Effect of wblC deletion on 70S ribosome-associated proteins in tetracycline-treated Streptomyces coelicolor

WblC, the Streptomyces counterpart of mycobacterial WhiB7, is a WhiB-like transcription factor that activates many translation-related and resistance genes when cells meet antibiotics that target the ribosome. Wild-type and ΔwblC Streptomyces coelicolor were both treated with sub-inhibitory tetracycline (0.25 µg/ml, 2 h), and 70S ribosomes were purified on sucrose gradients to see which ribosome-associated proteins depend on WblC.

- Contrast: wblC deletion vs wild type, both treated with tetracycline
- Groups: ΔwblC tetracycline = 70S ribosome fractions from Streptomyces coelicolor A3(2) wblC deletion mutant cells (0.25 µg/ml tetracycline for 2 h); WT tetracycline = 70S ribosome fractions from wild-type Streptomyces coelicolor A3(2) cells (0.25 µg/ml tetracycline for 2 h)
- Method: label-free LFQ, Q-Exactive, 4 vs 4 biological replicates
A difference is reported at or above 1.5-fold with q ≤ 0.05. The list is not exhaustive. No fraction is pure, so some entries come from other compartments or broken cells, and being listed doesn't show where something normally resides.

Of 381 proteins tested, 29 were higher and 70 lower in “ΔwblC tetracycline” than in “WT tetracycline”.

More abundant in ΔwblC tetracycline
- pepA – Probable cytosol aminopeptidase [Q9S2Q7]  31x, q=0.0002
- rimM – Ribosome maturation factor RimM [P0A4D3]  11x, q=2e-06
- SCO3903 – Alanine racemase N-terminal domain-containing protein [Q9X8T9]  9.1x, q=0.003
- SCO3261 – ATP-binding protein [Q9X8D4]  5.5x, q=0.0002
- SCO4198 – DNA-binding protein [Q9FCH1]  4x, q=0.007
- SCO3262 – HNH nuclease domain-containing protein [Q9X8D5]  3.8x, q=0.0008
- SCO2321 – Secreted protein [Q9KXJ9]  3.2x, q=0.002
- SCO2897 – Probable secreted penicillin-binding protein [Q9KZQ6]  2.8x, q=0.03
- SCO3375 – Lsr2-like protein [Q9X8N1]  2.4x, q=0.02
- SCO6225 – Secreted protein [O86590]  2.3x, q=0.001
- SCO6224 – Secreted protein [O86589]  2.2x, q=0.004
- SCO2594 – Exopolysaccharide phosphotransferase SCO2594 [Q9L1I2]  2.1x, q=0.005
- bkdA1 – Branched-chain alpha keto acid dehydrogenase E1 alpha subunit [Q9XA60]  2x, q=0.004
- SCO4076 – LSR2-like protein [Q9RKK8]  1.9x, q=0.02
- f42a – F42a [Q9KIM1]  1.9x, q=0.03
- SCO3967 – Conserved hypothetical membrane protein [Q93J39]  1.8x, q=0.02
- SCO4199 – Heparin-binding hemagglutinin [Q9FCH0]  1.7x, q=0.01
- SCO4944 – DNA-binding protein [Q9ADL0]  1.7x, q=0.02
- bkdB1 – Branched-chain alpha keto acid dehydrogenase E1 beta subunit [Q9XA61]  1.7x, q=0.03
- SCO3196 – Fructose-specific permease [Q9KYU9]  1.6x, q=0.04
- SCO5901 – Uncharacterized RNA methyltransferase SCO5901 [O54099]  1.6x, q=0.03
- SCO3895 – Membrane protein [Q9X8T1]  1.6x, q=0.04
- pyk2 – Pyruvate kinase [Q9L299]  1.6x, q=0.02
- SCO5519 – proline dehydrogenase [Q9Z560]  1.6x, q=0.02
- bldKB – BldKB, putative ABC transport system lipoprotein [Q93IU2]  1.5x, q=0.01
- SCO2105 – Transcriptional regulatory protein [Q8CK07]  1.5x, q=0.03
- rpmJ1 – Large ribosomal subunit protein bL36A [P66301]  1.5x, q=0.02
- SCO4033 – Membrane protein [Q9ADM5]  1.5x, q=0.02
- pyrD – Dihydroorotate dehydrogenase (quinone) [Q9KXR7]  1.5x, q=0.03

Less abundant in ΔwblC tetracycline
- SCO4278 – Prokaryotic-type class I peptide chain release factors domain-containing protein [Q9KXW3]  140x, q=7e-06
- SCO5707 – DUF503 domain-containing protein [Q9Z526]  15x, q=2e-05
- SCO6530 – Putative metallopeptidase domain-containing protein [O86712]  7.8x, q=0.0006
- SCO2532 – PhoH-like protein [Q9L2L5]  7.6x, q=2e-06
- rbfA – Ribosome-binding factor A [Q9Z527]  7.2x, q=9e-06
- SCO2463 – ABC transporter [Q9L2F3]  6.8x, q=0.004
- SCO6720 – ABC transporter [Q9X7M6]  6.6x, q=3e-05
- SCO5813 – Uncharacterized protein [O69990]  6.3x, q=0.03
- SCO2015 – Nucleotidase [Q9S2I8]  4.8x, q=0.02
- hpf – Ribosome hibernation promoting factor [Q9KYX2]  4.8x, q=3e-05
- SCO1631 – Probable helicase HelY [Q9RJ70]  4.4x, q=3e-06
- SCO1566 – Acyltransferase [Q9L1B5]  4.4x, q=0.0002
- SCO4651 – Putative lipoprotein SCO4651 [P41109]  3.8x, q=7e-05
- SCO5281 – Multifunctional 2-oxoglutarate metabolism enzyme [Q9FBR4]  3.6x, q=0.0005
- sihF – Integration host factor [Q9KXR9]  3.6x, q=0.007
- hrpA – RNA helicase [Q9RKJ4]  3.4x, q=3e-05
- infA – Translation initiation factor IF-1 [P60515]  3.3x, q=0.0003
- gcvP – Glycine dehydrogenase (decarboxylating) [Q9AK84]  3.3x, q=0.005
- tktA1 – Transketolase [Q9XAC1]  3.3x, q=0.0006
- SCO1991 – RNA-binding S4 domain-containing protein [Q9S2L2]  3.2x, q=0.0004
- der – GTPase Der [Q9EWW8]  2.9x, q=0.0003
- SCO2168 – PspA/IM30 family protein [Q9S2R8]  2.8x, q=0.0004
- SCO1975 – Uridine kinase [Q93JI7]  2.8x, q=0.0004
- relA – GTP pyrophosphokinase [P52560]  2.8x, q=0.002
- prfA – Peptide chain release factor 1 [Q9K4E4]  2.5x, q=0.0008
- rimP – Ribosome maturation factor RimP [Q9KYR2]  2.5x, q=0.04
- SCO1651 – tRNA (adenine(58)-N(1))-methyltransferase TrmI [Q9RJ57]  2.5x, q=0.0003
- SCO1123 – Uncharacterized protein [Q9EX03]  2.5x, q=0.0004
- SCO3089 – ABC transporter ATP-binding protein [Q9KZ60]  2.4x, q=0.002
- SCO4246 – Gp5/Type VI secretion system Vgr protein OB-fold domain-containing protein [Q9L0P5]  2.3x, q=0.005
- prfB – Peptide chain release factor 2 [Q53915]  2.3x, q=0.0003
- SCO1768 – Pseudouridine synthase [Q9S232]  2.3x, q=0.0004
- SCO1785 – Iron-siderophore uptake system ATP-binding component [Q9S215]  2.2x, q=0.02
- jag – Jag [Q7BUY9]  2.2x, q=0.0005
- smpB – SsrA-binding protein [Q9L1S9]  2.2x, q=0.0004
- lepA – Elongation factor 4 [Q9RDC9]  2.2x, q=0.005
- opuABC – Glycine betaine transport system permease protein [Q9RJ81]  2.1x, q=0.01
- hup2 – DNA-binding protein HU 2 [P0A3H7]  2.1x, q=0.008
- glnA – Glutamine synthetase [P15106]  2.1x, q=0.003
- ettA – Energy-dependent translational throttle protein EttA [Q9L244]  2.1x, q=0.006
- SCO1790 – Tetratricopeptide repeat protein [Q9S210]  2.1x, q=0.002
- hflX – GTPase HflX [O69972]  2.1x, q=0.01
- SCO5552 – Regulator [O86533]  2.1x, q=0.008
- SCO2164 – Integral membrane efflux protein [Q8CK05]  2x, q=0.02
- pnp – Polyribonucleotide nucleotidyltransferase [Q8CJQ6]  2x, q=0.0002
- SCO4253 – Phage tail sheath family protein [Q9L0N8]  2x, q=0.01
- obg – GTPase Obg [P95722]  2x, q=0.005
- SCO1152 – Helicase [Q9KZJ3]  2x, q=0.04
- rlmG – Ribosomal RNA large subunit methyltransferase G [Q9K3L9]  2x, q=0.002
- SCO3007 – Winged helix-turn-helix domain-containing protein [Q9KYX4]  2x, q=0.05
- SCO6743 – Transcriptional accessory protein [Q9X7P9]  1.9x, q=0.01
- gap – Glyceraldehyde-3-phosphate dehydrogenase [Q9Z518]  1.9x, q=0.03
- uvrA – UvrABC system protein A [Q9Z507]  1.9x, q=0.003
- khpA – RNA-binding protein KhpA [P0A4Q4]  1.9x, q=0.005
- SCO5748 – Circadian input-output histidine kinase CikA [O86808]  1.8x, q=0.003
- SCO5661 – GP-PDE domain-containing protein [O86738]  1.8x, q=0.004
- SCO4244 – Uncharacterized protein [Q9L0P7]  1.8x, q=0.04
- SCO2591 – Secreted protein [Q9L1I5]  1.8x, q=0.04
- SCO2599 – Ribonuclease E [Q9L1H8]  1.7x, q=0.02
- SCO0736 – Secreted protein [Q9EWT5]  1.7x, q=0.02
- dxs2 – 1-deoxy-D-xylulose-5-phosphate synthase 2 [Q8CJP7]  1.6x, q=0.03
- rnc – Ribonuclease 3 [Q9ZBQ7]  1.6x, q=0.02
- SCO1511 – DUF349 domain-containing protein [Q8CK26]  1.6x, q=0.01
- rsfS – Ribosomal silencing factor RsfS [Q9RDK9]  1.6x, q=0.03
- SCO2137 – RNA-binding protein [Q9X7Z6]  1.5x, q=0.03
- SCO2317 – Methyltransferase [Q9KXK3]  1.5x, q=0.04
- groEL1 – Chaperonin GroEL 1 [P40171]  1.5x, q=0.03

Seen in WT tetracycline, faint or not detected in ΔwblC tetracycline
- SCO6529 – ATP/GTP binding protein [O86711]  4/4 replicates
- SCO3299 – 3'-phosphate/5'-hydroxy nucleic acid ligase [Q9X891]  4/4 replicates
- SCO1147 – ABC transporter transmembrane subunit [Q8CK38]  4/4 replicates

Many proteins that are lower in the mutant are ribosome-associated factors that tetracycline raises in wild type, including SCO4278, SCO5707, the PhoH-like protein, RbfA, Hpf and HelY. The aminopeptidase PepA and the maturation factor RimM are instead much higher in the mutant. Some metabolic enzymes, such as transketolase and glycine dehydrogenase, are also lower in the mutant, which may reflect differing cytoplasmic carryover into the gradient fraction and not direct regulation by WblC.